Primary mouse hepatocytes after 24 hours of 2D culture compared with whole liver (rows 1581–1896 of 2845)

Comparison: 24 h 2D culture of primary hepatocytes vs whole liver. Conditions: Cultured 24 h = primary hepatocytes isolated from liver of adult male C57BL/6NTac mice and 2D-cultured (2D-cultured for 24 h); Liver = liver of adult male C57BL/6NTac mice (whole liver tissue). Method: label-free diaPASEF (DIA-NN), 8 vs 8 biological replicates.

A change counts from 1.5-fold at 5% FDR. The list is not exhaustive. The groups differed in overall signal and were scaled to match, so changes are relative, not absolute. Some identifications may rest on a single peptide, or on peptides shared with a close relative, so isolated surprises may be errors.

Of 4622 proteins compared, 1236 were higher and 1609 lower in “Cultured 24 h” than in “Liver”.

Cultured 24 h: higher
  Hsd17b4 — 2.5-fold
  Rps3 — 2.5-fold
  Rpl11 — 2.5-fold
  Shmt2 — 2.5-fold
  Idh2 — 2.5-fold
  Ppib — 2.5-fold
  Gstk1 — 2.5-fold
  Cyp3a11 — 2.5-fold
  Slc25a17 — 2.5-fold
  Mrpl44 — 2.5-fold
  Krtcap2 — 2.5-fold
  Ndufa9 — 2.5-fold
  Coq6 — 2.5-fold
  Hyou1 — 2.5-fold
  Atp5mj — 2.5-fold
  Rabggta — 2.5-fold
  Tubb2a — 2.5-fold
  Coro1b — 2.5-fold
  Bckdhb — 2.5-fold
  Tuba1c — 2.5-fold
  Rps6 — 2.5-fold
  Sdha — 2.5-fold
  Gpd1 — 2.5-fold
  Sdhc — 2.5-fold
  Atic — 2.5-fold
  Eif4a2/Eif4a1 — 2.5-fold
  Anxa5 — 2.5-fold
  Trappc3 — 2.5-fold
  Fkbp2 — 2.5-fold
  Phyh — 2.5-fold
  Gfm2 — 2.5-fold
  Nedd4l — 2.5-fold
  Pepd — 2.5-fold
  Mpst — 2.5-fold
  Slc25a10 — 2.5-fold
  Prdx3 — 2.5-fold
  Ilf3 — 2.5-fold
  Acsl1 — 2.5-fold
  Cyp2c40 — 2.5-fold
  Cyp2d26 — 2.4-fold
  Ca5a — 2.4-fold
  Dync1h1 — 2.4-fold
  Fam50a — 2.4-fold
  Tmem109 — 2.4-fold
  Fgg — 2.4-fold
  Ssr4 — 2.4-fold
  Hnrnpm — 2.4-fold
  Rpl18a — 2.4-fold
  Fam98b — 2.4-fold
  Sardh — 2.4-fold
  Por — 2.4-fold
  Rpn2 — 2.4-fold
  Rsrc2 — 2.4-fold
  Rpl10 — 2.4-fold
  Dnm2 — 2.4-fold
  Psmb10 — 2.4-fold
  Lactb2 — 2.4-fold
  Bche — 2.4-fold
  Cstb — 2.4-fold
  Nubpl — 2.4-fold
  Ctnnb1/Jup — 2.4-fold
  Aldh1b1 — 2.4-fold
  Letm1 — 2.4-fold
  Mthfs — 2.4-fold
  Acad8 — 2.4-fold
  Dync1li1 — 2.4-fold
  Mecr — 2.4-fold
  Rps7 — 2.4-fold
  Gatd3 — 2.4-fold
  Mrps27 — 2.4-fold
  Itpr1 — 2.4-fold
  Scyl1 — 2.4-fold
  Copg1 — 2.4-fold
  Cyp27a1 — 2.4-fold
  Khdrbs1 — 2.4-fold
  Rps15a — 2.4-fold
  Scrib — 2.4-fold
  Gmppb — 2.4-fold
  Uba1 — 2.4-fold
  Pard6b — 2.4-fold
  Pcbp1 — 2.4-fold
  Tomm20 — 2.4-fold
  Snrnp200 — 2.4-fold
  Tecr — 2.4-fold
  Cryzl2 — 2.3-fold
  Acsm5 — 2.3-fold
  Ndufs1 — 2.3-fold
  Cask — 2.3-fold
  Smarcc2 — 2.3-fold
  Fam3c — 2.3-fold
  Timm17b — 2.3-fold
  Psmd12 — 2.3-fold
  Kars1 — 2.3-fold
  Cltc — 2.3-fold
  Rack1 — 2.3-fold
  Glud1 — 2.3-fold
  Ivd — 2.3-fold
  Slc4a4 — 2.3-fold
  Cers2 — 2.3-fold
  Hnrnpu — 2.3-fold
  Ugt3a1 — 2.3-fold
  Cyp2c29 — 2.3-fold
  Supt16h — 2.3-fold
  Hnrnpa0 — 2.3-fold
  Rab3gap1 — 2.3-fold
  Flot1 — 2.3-fold
  Dsp — 2.3-fold
  Polr1c — 2.3-fold
  Rpsa — 2.3-fold
  Ugp2 — 2.3-fold
  Atl2 — 2.3-fold
  Xylb — 2.3-fold
  Tbrg4 — 2.3-fold
  Gfpt1 — 2.3-fold
  Capza1/Capza2 — 2.3-fold
  Lonp1 — 2.3-fold
  Gckr — 2.3-fold
  Atad3a — 2.3-fold
  Aox1 — 2.3-fold
  Emc2 — 2.3-fold
  Acss3 — 2.3-fold
  Pitrm1 — 2.3-fold
  Pxmp2 — 2.3-fold
  Cmpk2 — 2.3-fold
  Rpl18 — 2.3-fold
  Tra2b — 2.3-fold
  Cmtr1 — 2.3-fold
  Cyp2c37/Cyp2c54/Cyp2c50 — 2.3-fold
  Kpna3 — 2.3-fold
  Gclm — 2.3-fold
  Tbc1d15 — 2.3-fold
  Elac2 — 2.3-fold
  Cyp2c70 — 2.3-fold
  Gnai3 — 2.3-fold
  Arf6 — 2.3-fold
  Dnaja3 — 2.3-fold
  Vdac1 — 2.3-fold
  Cpeb2 — 2.2-fold
  Txnrd1 — 2.2-fold
  Stat1 — 2.2-fold
  Thoc2 — 2.2-fold

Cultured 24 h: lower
  Rad23a/Rad23b — 2.8-fold
  Tcof1 — 2.8-fold
  Cog4 — 2.8-fold
  Mrtfa — 2.8-fold
  Med30 — 2.8-fold
  Stard5 — 2.8-fold
  Clns1a — 2.7-fold
  Osmr — 2.7-fold
  Fez2 — 2.7-fold
  Zgpat — 2.7-fold
  Znf598 — 2.7-fold
  Ostm1 — 2.7-fold
  Ikbkg — 2.7-fold
  Gmeb2 — 2.7-fold
  Apoh — 2.7-fold
  Tnfrsf1a — 2.7-fold
  Dnajc24 — 2.7-fold
  Mfap1a/Mfap1b — 2.7-fold
  Apoa4 — 2.7-fold
  Dph3 — 2.7-fold
  Commd6 — 2.7-fold
  Prrc2a — 2.7-fold
  Pbxip1 — 2.7-fold
  Ttc1 — 2.7-fold
  Csrp3 — 2.7-fold
  Eea1 — 2.7-fold
  Fkbp3 — 2.7-fold
  Clint1 — 2.7-fold
  Khsrp — 2.7-fold
  Bsdc1 — 2.7-fold
  Ppp1r12a — 2.7-fold
  Dcaf11 — 2.7-fold
  Stx8 — 2.7-fold
  Rnf25 — 2.7-fold
  Dnph1 — 2.7-fold
  Mcrip1 — 2.7-fold
  Ybx1 — 2.7-fold
  Ldlr — 2.7-fold
  Rps29 — 2.7-fold
  Psmb6 — 2.7-fold
  Ctsl — 2.7-fold
  Itga1 — 2.6-fold
  Chmp4b — 2.6-fold
  Gab1 — 2.6-fold
  Itga6 — 2.6-fold
  Stat3 — 2.6-fold
  Lsm7 — 2.6-fold
  Erf — 2.6-fold
  Fkbp9 — 2.6-fold
  Nectin1 — 2.6-fold
  Pex5 — 2.6-fold
  Serbp1 — 2.6-fold
  Lrpap1 — 2.6-fold
  Rchy1 — 2.6-fold
  Adss2 — 2.6-fold
  Cetn2 — 2.6-fold
  Polr1g — 2.6-fold
  Pin4 — 2.6-fold
  Cfi — 2.6-fold
  Rnf11 — 2.6-fold
  Rps15 — 2.6-fold
  Czib — 2.6-fold
  Pin1 — 2.6-fold
  Nap1l1 — 2.6-fold
  Bad — 2.6-fold
  Osbpl9 — 2.6-fold
  Znf318 — 2.6-fold
  Btf3l4 — 2.6-fold
  Rpl19 — 2.6-fold
  Tox4 — 2.6-fold
  Nagpa — 2.6-fold
  Ufm1 — 2.6-fold
  Pfdn2 — 2.6-fold
  Q3TQI7 Splicing factor C9orf78 homolog — 2.6-fold
  Lrrfip1 — 2.6-fold
  Ceacam2 — 2.6-fold
  Map7 — 2.6-fold
  Nap1l4 — 2.6-fold
  Errfi1 — 2.6-fold
  Ccdc86 — 2.6-fold
  Efna1 — 2.6-fold
  Znf524 — 2.5-fold
  Serpina1b/Serpina1c/Serpina1d — 2.5-fold
  Taf10 — 2.5-fold
  Nasp — 2.5-fold
  Pip4p1 — 2.5-fold
  Arsa — 2.5-fold
  Tacc1 — 2.5-fold
  Gatad2a — 2.5-fold
  Ppp6r2 — 2.5-fold
  Ubac1 — 2.5-fold
  Mapre2 — 2.5-fold
  Spint2 — 2.5-fold
  Mbnl1 — 2.5-fold
  Pdzd8 — 2.5-fold
  Med9 — 2.5-fold
  Cherp — 2.5-fold
  Chtop — 2.5-fold
  Pla2g12a — 2.5-fold
  Q80WR5 UPF0688 protein C1orf174 homolog — 2.5-fold
  Akap8 — 2.5-fold
  Q91Z58 Uncharacterized protein C6orf132 homolog — 2.5-fold
  Scaf1 — 2.5-fold
  Rwdd1 — 2.5-fold
  Fkbp15 — 2.5-fold
  Rabep1 — 2.5-fold
  Scnm1 — 2.5-fold
  Txndc17 — 2.5-fold
  Rrbp1 — 2.5-fold
  Reps2 — 2.5-fold
  Zpr1 — 2.5-fold
  Rabep2 — 2.5-fold
  Ube2g2 — 2.5-fold
  Ntpcr — 2.5-fold
  Ecd — 2.5-fold
  Rabl6 — 2.5-fold
  Nherf1 — 2.5-fold
  Txndc5 — 2.5-fold
  Hebp1 — 2.5-fold
  Vbp1 — 2.5-fold
  Skp1 — 2.5-fold
  Ankrd40 — 2.5-fold
  G3bp1 — 2.5-fold
  Crtc1 — 2.5-fold
  Gon7 — 2.5-fold
  Ewsr1 — 2.5-fold
  Crtc2 — 2.5-fold
  Dpysl2 — 2.5-fold
  Hpcal1 — 2.5-fold
  Gpatch1 — 2.5-fold
  Uxs1 — 2.5-fold
  Hsbp1 — 2.5-fold
  Mrpl54 — 2.5-fold
  Arid1a — 2.5-fold
  Kri1 — 2.5-fold
  Ndufv3 — 2.5-fold
  Camsap3 — 2.5-fold
  Endod1 — 2.4-fold
  Commd9 — 2.4-fold
  Rpl31 — 2.4-fold
  Mtdh — 2.4-fold

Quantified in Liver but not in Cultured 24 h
  Adat2 — 7/8 replicates
  Stx3 — 7/8 replicates
  Onecut2 — 7/8 replicates
  Cys1 — 8/8 replicates
  Nsd1 — 7/8 replicates
  Ercc1 — 8/8 replicates
  Phxr5 — 8/8 replicates
  Bmpr2 — 8/8 replicates
  Plcb3 — 8/8 replicates
  Sdc3 — 8/8 replicates
  Pip5k1c — 8/8 replicates
  Mdm4 — 8/8 replicates
  Dnajc4 — 7/8 replicates
  Sun1 — 8/8 replicates
  Plpp1 — 8/8 replicates
  Ift46 — 7/8 replicates
  Fmod — 7/8 replicates
  Itih3 — 8/8 replicates
  Uqcc4 — 7/8 replicates
  Surf2 — 7/8 replicates
  Nfkbie — 8/8 replicates
  Tspan4 — 7/8 replicates
  Prr3 — 7/8 replicates
  Ppp1r3g — 8/8 replicates
  Jag1 — 8/8 replicates
  Maml1 — 8/8 replicates
  Epn3 — 7/8 replicates
  Prkag2 — 8/8 replicates
  Evi2a — 7/8 replicates
  E2f5 — 7/8 replicates
  Flywch2 — 8/8 replicates
  Ttyh3 — 7/8 replicates
  Pla2r1 — 7/8 replicates
  Rtn1 — 8/8 replicates